Rhot2 (Mitochondrial Rho GTPase 2) in Mus musculus

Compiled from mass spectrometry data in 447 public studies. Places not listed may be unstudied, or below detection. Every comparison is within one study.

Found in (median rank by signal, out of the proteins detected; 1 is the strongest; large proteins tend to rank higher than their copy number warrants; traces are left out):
  mini-oocytes: #740 of 6000 (1 study)
  late 1-cell embryo: #770 of 5200 (2 studies, 740 to 790)
  MII oocytes: #820 of 5200 (3 studies, 660 to 860)
  late 2-cell embryo: #830 of 5200 (2 studies, 790 to 870)
  colon epithelium (Mus musculus with Citrobacter rodentium): #1100 of 6300 (1 study)
  full-grown oocytes: #780 of 3200 (2 studies, 530 to 1000)
  germinal vesicle oocytes: #880 of 3800 (2 studies, 790 to 960)
  gastric epithelial cells: #1000 of 4400 (1 study)
  oocytes: #960 of 3600 (5 studies, 830 to 1700)
  4-cell embryo: #980 of 3600 (2 studies, 940 to 1000)
  kidney tubules: #1300 of 6100 (2 studies)
  morula: #1100 of 4300 (2 studies)
  colon epithelial cells: #1300 of 5800 (4 studies, 950 to 2700)
  KP-1 cells: #1000 of 3600 (1 study)
  retina: #970 of 3000 (14 studies, middle half 650 to 1100)
  right ventricle: #1300 of 4900 (3 studies, 1200 to 1300)
  adipose tissue: #1500 of 6500 (1 study)
  left ventricle: #1300 of 4800 (5 studies, 1200 to 1500)
  brown adipose tissue: #1300 of 4500 (10 studies, middle half 980 to 1400)
  KPK cells: #1100 of 3700 (1 study)
  left atrium: #1400 of 5300 (2 studies, 1400 to 1500)
  8-cell embryo: #1200 of 3900 (2 studies, 1200 to 1300)
  neural retina: #1600 of 6200 (2 studies, 1300 to 1900)
  2-cell embryo: #960 of 2200 (1 study)
  heart left ventricle: #1400 of 4600 (4 studies, 1100 to 2000)
  kidney: #1600 of 5200 (23 studies, middle half 1200 to 1900)
  1-cell embryo: #980 of 2000 (2 studies, 910 to 1000)
  intestinal epithelial cells: #1900 of 7300 (1 study)
  right atrium: #1700 of 5500 (2 studies, 1500 to 1900)
  hepatocytes: #1900 of 6600 (3 studies, 1600 to 2100)
  hepatoma cells: #2200 of 8600 (1 study)
  heart: #1500 of 4000 (28 studies, middle half 1300 to 1900)
  bone marrow: #2100 of 7600 (2 studies, 1300 to 3000)
  colon: #2100 of 7500 (5 studies, 1600 to 3000)
  small intestine: #1900 of 6000 (2 studies, 1800 to 2000)
  mixed forebrain culture: #1400 of 3300 (1 study)
  brain endothelial cells: #1900 of 5500 (3 studies, 1800 to 2600)
  cardiomyocytes: #1100 of 1800 (3 studies, 890 to 1200)
  blastocyst: #1800 of 5100 (2 studies)
  proximal colon: #2000 of 5900 (1 study)
  metaphase II oocytes: #1000 of 1600 (1 study)
  small intestine epithelium: #1700 of 4200 (2 studies, 980 to 2400)
  oocytes and preimplantation embryos: #1300 of 2600 (1 study)
  distal colon: #2100 of 6000 (1 study)
  kidney cortex: #1100 of 1700 (1 study)
  muscle stem cells: #2300 of 6900 (1 study)
  diaphragm: #2200 of 6100 (1 study)
  GT1-7 cells: #1800 of 4200 (1 study)
  muscle: #1700 of 3500 (1 study)
  heart infarct border zone: #1600 of 2900 (1 study)
  skeletal muscle: #1900 of 4200 (6 studies, 1400 to 3900)
  astrocytes: #2400 of 6800 (2 studies, 2400 to 2500)
  embryo: #2300 of 5400 (2 studies, 1100 to 3400)
  cerebellum: #2400 of 6000 (7 studies, 1600 to 4200)
  large intestine: #2700 of 7300 (1 study)
  neural stem cells: #2600 of 6500 (2 studies, 2300 to 2800)
  soleus muscle: #2200 of 4900 (4 studies, 2000 to 2400)
  liver: #2300 of 5400 (62 studies, middle half 2000 to 2800)
  ileum: #2500 of 6100 (1 study)
  spinal cord macrophages: #2900 of 8400 (1 study)
  pancreas: #2800 of 7400 (2 studies, 2700 to 2800)
  ML-1 cells: #2700 of 7000 (1 study)
  spermatogonia: #2800 of 7300 (1 study)
  blood progenitor cells: #3000 of 8300 (1 study)
  cortex: #2700 of 6700 (1 study)
  CD8+ T cells: #2700 of 6800 (10 studies, middle half 2400 to 2900)
  activated splenocytes: #2400 of 5000 (1 study)
  B cells: #2800 of 6800 (2 studies, 2000 to 3500)
  hippocampal neurons: #2900 of 7300 (2 studies, 2100 to 3700)
  mIMCD-3 cells: #2400 of 5100 (2 studies, 2300 to 2500)
  NIH-3T3 cells: #2800 of 6800 (1 study)
  MEF cells: #2400 of 5100 (1 study)
  cecum: #2200 of 4200 (1 study)
  splenic red pulp macrophages: #2800 of 6400 (1 study)
  epididymal white adipose tissue: #2700 of 6100 (2 studies, 2100 to 3300)
  naive CD8+ T cells: #2300 of 4300 (1 study)
  stomach: #3100 of 7700 (3 studies, 2000 to 3700)
  ovary: #2900 of 6900 (2 studies)
  brain: #2700 of 5900 (25 studies, middle half 2200 to 3700)
  T cells: #2900 of 6800 (2 studies, 2200 to 3600)
  C2C12 cells: #3000 of 7200 (1 study)
  Th2 cells: #3000 of 7200 (2 studies, 1900 to 4200)
  round spermatids: #2800 of 6100 (2 studies, 2600 to 3100)
  B16 cells: #2700 of 5600 (1 study)
  calvaria: #2400 of 4600 (1 study)
  quadriceps muscle: #2500 of 4700 (2 studies, 2000 to 2900)
  hypothalamus: #3000 of 6700 (4 studies, 2600 to 3800)
  subcutaneous adipose tissue: #3400 of 8700 (1 study)
  liver-recruited macrophages: #2500 of 4600 (1 study)
  MIN6 cells: #3300 of 8300 (1 study)
  cerebral cortex: #3000 of 6800 (6 studies, 2000 to 4800)
  spermatocytes: #3100 of 7000 (1 study)
  pancreatic islets: #3100 of 7200 (4 studies, 2600 to 3500)
  dentate gyrus: #2500 of 4700 (1 study)
  tibialis anterior muscle: #2000 of 3000 (1 study)
  spleen: #3300 of 7800 (8 studies, middle half 2000 to 3900)
  spleen B cells: #2800 of 5900 (2 studies, 2800 to 2900)
  gastrocnemius muscle: #2400 of 4300 (2 studies, 2300 to 2600)
  Y1 cells: #2200 of 3400 (1 study)
  peritoneal macrophages: #3100 of 6800 (1 study)
  anterior presomitic mesoderm: #3200 of 7500 (1 study)
  glomerulus: #2700 of 5100 (4 studies, 1900 to 3900)
  somites: #3300 of 7500 (1 study)
  osteoclasts: #2200 of 3500 (1 study)
  primary hepatocytes: #2700 of 4900 (2 studies, 2600 to 2700)
  bone marrow neutrophils: #2500 of 4200 (1 study)
  hippocampus: #2800 of 5500 (21 studies, middle half 2100 to 3000)
  natural killer cells: #2600 of 4600 (1 study)
  Hoxb8 progenitor cells: #2700 of 4800 (1 study)
  primary neurons: #3700 of 9200 (1 study)
  hematopoietic progenitor cells: #3200 of 6600 (1 study)
  activated CD4+ T cells: #2700 of 4800 (1 study)
  testis: #3400 of 7800 (4 studies, 3200 to 4200)
  naive CD4+ T cells: #2600 of 4500 (1 study)
  primary myoblasts: #2800 of 5000 (2 studies, 2300 to 3200)
  visceral adipose tissue: #3700 of 8700 (1 study)
  cortico-hippocampal neurons: #2500 of 4000 (1 study)
  forebrain: #3400 of 7600 (1 study)
  dorsal root ganglion: #3600 of 7900 (3 studies, 1300 to 4100)
  Hoxb8-derived neutrophils: #2500 of 3900 (1 study)
  CGR8 cells: #3100 of 6000 (1 study)
  cytotoxic T cells: #3300 of 6600 (5 studies, 2700 to 3800)
  AML12 cells: #2600 of 4100 (3 studies, 2400 to 2700)
  circle of Willis: #2600 of 4000 (1 study)
  posterior presomitic mesoderm: #3500 of 7400 (1 study)
  forebrain excitatory neurons: #2800 of 4700 (1 study)
  nucleus accumbens: #3000 of 5400 (1 study)
  thalamus: #3800 of 8800 (1 study)
  bone marrow pro/pre-B cells: #2600 of 4200 (1 study)
  mesangial cells: #2400 of 3500 (1 study)
  intestine: #3600 of 7600 (3 studies, 2300 to 4900)
  γδT17 cells: #3200 of 6100 (1 study)
  blood basophils: #2500 of 3700 (1 study)
  preosteoclasts: #3100 of 5600 (1 study)
  podocytes: #3600 of 7400 (1 study)
  thoracic aorta: #3700 of 7900 (1 study)
  fibroblasts: #3300 of 6400 (2 studies, 2800 to 3900)
  embryonic stem cells: #3000 of 5000 (18 studies, middle half 2800 to 3100)
  intestinal organoids: #3100 of 5300 (2 studies, 2300 to 3800)
  cardiac outflow tract: #3300 of 6200 (1 study)
  sperm: #2900 of 4700 (2 studies, 2600 to 3200)
  Ba/F3 cells: #3000 of 4900 (1 study)
  gonadal adipose tissue: #3400 of 6400 (1 study)
  pluripotent stem cells: #3600 of 7000 (1 study)
  gonadal white adipocytes: #3700 of 7600 (1 study)
  femur: #3400 of 6200 (1 study)
  J774A.1 cells: #3300 of 5900 (1 study)
  head: #3300 of 5800 (1 study)
  embryonic fibroblasts: #3600 of 6800 (11 studies, middle half 3400 to 4200)
  lung: #3500 of 6600 (10 studies, middle half 3300 to 4100)
  MutuDC cells: #3500 of 6400 (1 study)
  pancreatic epithelial cells: #3200 of 5400 (1 study)
  cultured microglia: #3700 of 7000 (1 study)
  subcutaneous white adipose tissue: #3400 of 6100 (3 studies, 2200 to 3700)
  forearm bone: #3500 of 6400 (1 study)
  lung adenocarcinoma cells: #3300 of 5500 (1 study)
  AML cells: #3300 of 5600 (1 study)
  aorta: #3100 of 4800 (1 study)
  RAW264.7 cells: #3400 of 5700 (2 studies, 3100 to 3700)
  pelvis: #3500 of 6100 (1 study)
  prefrontal cortex: #3600 of 6300 (2 studies, 3100 to 4000)
  microglia: #3800 of 7200 (4 studies, 3100 to 5300)
  glomeruli: #4500 of 9700 (1 study)
  embryonic cerebral cortex: #3600 of 6200 (2 studies, 3500 to 3600)
  pancreatic cancer organoids: #3300 of 5100 (1 study)
  lymph node T cells: #3800 of 7000 (1 study)
  IMG microglial cells: #4100 of 7700 (2 studies, 3700 to 4500)
  immortalized bone marrow-derived macrophages: #3700 of 6300 (1 study)
  striatum: #3800 of 6500 (5 studies, 2900 to 4200)
  LLC cells: #3500 of 5500 (1 study)
  activated B cells: #4200 of 7800 (2 studies, 3500 to 4800)
  thymus: #4200 of 7900 (2 studies, 4200 to 4300)
  BV-2 cells: #4000 of 7100 (2 studies)
  CD4+ T cells: #4000 of 7100 (5 studies, 3100 to 4600)
  kidney glomerulus: #4500 of 8800 (1 study)
  Hepa 1-6 cells: #4300 of 7800 (1 study)
  cortical neurons: #3900 of 6500 (4 studies, 3500 to 4900)
  E0771 cells: #3800 of 6000 (1 study)
  gastruloids: #3500 of 5000 (1 study)
  Th17 cells: #3900 of 6000 (1 study)
  sciatic nerve: #4200 of 7000 (3 studies, 4000 to 4900)
  cortical astrocytes: #4100 of 6500 (1 study)
  pancreatic cancer cells: #4300 of 7100 (1 study)
  bone marrow-derived macrophages: #4000 of 6300 (5 studies, 3700 to 4100)
  spinal cord neural stem cells: #3700 of 5400 (1 study)
  small cell lung cancer cells: #3900 of 5700 (1 study)
  N9 microglia: #4100 of 6300 (1 study)
  bone marrow inflammatory monocytes: #4200 of 6700 (1 study)
  embryo head: #4500 of 7400 (1 study)
  tenocytes: #4200 of 6200 (1 study)
  mast cells: #4300 of 6600 (1 study)
  Neuro-2a cells: #4600 of 7200 (2 studies, 4000 to 5200)
  lung fibroblasts: #4500 of 7100 (1 study)
  NSC-34 cells: #4400 of 6300 (1 study)
  B16-F10 cells: #5100 of 7400 (1 study)

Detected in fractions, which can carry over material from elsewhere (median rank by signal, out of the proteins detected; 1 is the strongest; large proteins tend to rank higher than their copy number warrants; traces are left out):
  retina photoreceptor segments, photoreceptor segments: #160 of 3000 (1 study)
  retina, membranes: #300 of 2600 (2 studies, 170 to 440)
  kidney, extracted fraction: #340 of 2300 (1 study)
  brown adipose tissue, mitochondria: #430 of 2700 (2 studies, 340 to 520)
  heart, membranes: #630 of 4900 (1 study)
  hippocampus, autophagic vesicles: #400 of 1800 (1 study)
  heart, mitochondria: #570 of 3000 (1 study)
  kidney, integral membranes: #450 of 1700 (1 study)
  brain and spinal cord, myelin: #720 of 4400 (1 study)
  brown adipocytes, mitochondria: #740 of 3200 (1 study)
  GT1-7 cells, mitochondria: #1000 of 3400 (1 study)
  brain, membranes: #1100 of 3900 (1 study)
  C2C12 cells, nucleus: #1400 of 5800 (1 study)
  cerebral cortex, synaptosomes: #1400 of 4800 (1 study)
  brain microvessels, microvascular fragments: #2400 of 9100 (1 study)
  bone marrow, membranes: #2500 of 8500 (1 study)

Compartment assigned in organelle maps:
  mitochondrion: cortical neurons, liver, E14TG2a cells, RAW264.7 cells

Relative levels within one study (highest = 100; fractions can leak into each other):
  liver mitochondria 100, kidney mitochondria 7, brown adipose tissue mitochondria 5, heart mitochondria 3
  kidney 100, spleen 28, thymus 25, lung 23
  late 1-cell embryo 100, MII oocytes 91, late 2-cell embryo 90, 4-cell embryo 81, down to blastocyst 40
  kidney 100, liver 66, brain 50
  stomach 100, small intestine 91, kidney 81, heart 80, down to subcutaneous white adipose tissue 44
  dorsal root ganglion 100, dorsal spinal cord 85, sciatic nerve 72, paw skin 41

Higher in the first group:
  anti-CD40 + IL-4 (40 h) vs naive — B cells purified from lymph nodes of adult C57BL/6 mice — 3.3-fold (n=3)
  4 weeks vs 1 week of age — brain of C57BL/6J mice — 1.7-fold (n=9)
  Cstb knockout vs wild type — cerebellar synaptosomes of postnatal day 14 mice — 1.9-fold (n=5)
  day 3 vs day 0 of reprogramming, wild-type — mouse embryonic fibroblasts and early iPSC colonies during reprogramming with Yamanaka factors — 1.9-fold (n=3)
  day 3 vs day 0 of reprogramming, CYLD-deficient — mouse embryonic fibroblasts and early iPSC colonies during reprogramming with Yamanaka factors — 1.6-fold (n=3)
  Lonp1 siRNA knockdown (48 h) vs non-targeting siRNA — immortalized mouse embryonic fibroblasts — quantified only in LONP1 KD (n=3)
  Polrmt knockout vs control — Percoll-purified mitochondria from hearts of mice — 1.6-fold (n=9)
  Twnk knockout vs control — Percoll-purified mitochondria from hearts of mice — 2.1-fold (n=3)
  4 weeks vs 1 week of age — kidney of C57BL/6J mice — 2.1-fold (n=10)
  DEN-induced tumor vs saline-treated liver — mitochondria isolated from liver of adult C3H/HeJ mice — 2.3-fold (n=8)
  valinomycin vs vehicle — mouse NIH-3T3 fibroblasts — quantified only in Valinomycin (n=3)
  postnatal day 5 vs day 2 — oocytes isolated from mouse ovaries — 1.6-fold (n=6)
  beta-cell Vps41 knockout vs floxed control — pancreatic islets of female mice — 2.1-fold (n=3)
  24 h 2D culture of primary hepatocytes vs whole liver — primary hepatocytes isolated from liver of adult male C57BL/6NTac mice and 2D-cultured vs liver of adult male C57BL/6NTac mice — quantified only in Cultured 24 h (n=8)
  cold (5 °C) vs thermoneutral (30 °C), 3 weeks — subcutaneous white adipose tissue of male C57BL/6J mice — 2.3-fold (n=5)
  Mov10l1 conditional knockout vs littermate control — testes of adult mice — 2.1-fold (n=5)

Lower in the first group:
  activated vs naive — primary B cells from mouse lymph nodes — 1.5-fold (n=3)
  blastocyst vs full-grown oocyte — blastocysts from C57BL/6J female x PWK/PhJ male mice, cultured in vitro from 8-cell embryos vs full-grown oocytes of C57BL/6J female mice — 3-fold (n=2)
  Ant2 knockout vs wild type — CD8 T cells from spleen of mice — quantified only in Wild type (n=5)
  wild-type C. rodentium-attached cells (6 dpi) vs uninfected — EpCAM+ colonic epithelial cells sorted from distal colon of C57BL/6 mice — 1.6-fold (n=3)
  CRM12 C. rodentium-attached cells (6 dpi) vs uninfected — EpCAM+ colonic epithelial cells sorted from distal colon of C57BL/6 mice — 1.5-fold (n=3)
  Usp30 knockout vs wild type, IL-2 maintained — in vitro activated cytotoxic T lymphocytes from mouse, maintained in IL-2 — 2-fold (n=4)
  Usp30 knockout vs wild type, both restimulated with anti-CD3 for 4.5 h — in vitro activated cytotoxic T lymphocytes from mouse, maintained in IL-2 — 2.2-fold (n=4)
  Usp30 knockout vs wild type, both restimulated with anti-CD3 for 4.5 h plus cycloheximide — in vitro activated cytotoxic T lymphocytes from mouse, maintained in IL-2 — 2.4-fold (n=4)
  Rbm20 P635L knock-in vs wild type — NP-40 soluble fraction of left ventricles of 14-17 week old mice — 1.5-fold (n=6)
  Rbm20 R636Q knock-in vs wild type — NP-40 soluble fraction of left ventricles of 14-17 week old mice — 1.6-fold (n=6)
  cardiomyocyte Rhot1/2 knockout vs control, at 1 day of age — left ventricular heart tissue of mice with cardiomyocyte-selective Rhot1/2 deletion or controls — 1.4-fold (n=6)
  cardiomyocyte Rhot1/2 knockout vs control, at 4 weeks of age — left ventricular heart tissue of mice with cardiomyocyte-selective Rhot1/2 deletion or controls — 3.7-fold (n=6)
  6-AN/Cys@ZIF-8 (24 h) vs untreated — mouse Hepa1-6 hepatoma cells — 1.8-fold (n=4)
  wild-type Citrobacter rodentium infection vs uninfected — intestinal epithelial cells isolated from the colon of mice — 1.3-fold (n=2)
  unilateral ureteral obstruction vs sham operation — kidney of adult mice — 3-fold (n=5)
  hepatocyte-specific Atg7 knockout vs control — cytoplasmic fraction of livers from 3-month-old C57BL/6 mice — 2.2-fold
  4F mini-oocytes (day 21) vs in vivo fully grown oocytes — oocyte-like cells (mini-oocytes) induced in culture from mouse embryonic stem cells vs fully grown oocytes collected from ovaries of mice — 1.7-fold (n=3)
  8F mini-oocytes (day 21) vs in vivo fully grown oocytes — oocyte-like cells (mini-oocytes) induced in culture from mouse embryonic stem cells vs fully grown oocytes collected from ovaries of mice — 1.7-fold (n=3)
  rd10 retinal degeneration vs wild type, both dark-reared — retina of dark-reared C57BL/6J mice at about postnatal day 37 — 1.5-fold (n=4)
  young plasma sEV injection vs PBS injection — testis of 21-month-old male C57BL/6J mice — 1.6-fold (n=4)

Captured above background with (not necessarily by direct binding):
  astrocyte TurboID endfoot pull-down vs tdTomato control pull-down, both PBS-injected — streptavidin pull-downs of biotinylated proteins from isolated cortical blood vessels of adult mice with astrocyte-specific AAV expression — quantified only in TurboID PBS (n=3)
  ATG7(1) pull-down vs empty vector pull-down — anti-FLAG pull-downs from Atg7 knockout mouse embryonic fibroblasts — 2.1-fold (n=3)
  PSD-targeted TurboID vs no TurboID — streptavidin pull-downs from somatosensory cortex of Tlx3-Cre mice (layer 5 IT neurons) — quantified only in Tlx3 PSD (n=2)
  Anxa1-Cre APEX2 pull-down vs Cre-negative control, Lrrk2 G2019S vehicle — streptavidin pull-downs of APEX2-biotinylated proteins from the striatum of adult mice with Anxa1-Cre-targeted dopamine axons — 6.4-fold (n=3)

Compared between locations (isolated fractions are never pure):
  kidney vs liver — Mus musculus mitochondria — 14-fold lower (n=5)
  kidney vs brain — Mus musculus — 2-fold higher (n=2)
  liver vs heart — Mus musculus mitochondria — 28-fold higher (n=5)
  liver vs brain — Mus musculus — 1.3-fold higher (n=2)
  lung vs kidney — Mus musculus — 4-fold lower (n=3)
  outer nuclear layer vs photoreceptor segments, in control mice — Mus musculus — 12-fold lower (n=6)
  right atrium vs right ventricle — heart tissue of mice — 1.9-fold lower (n=3)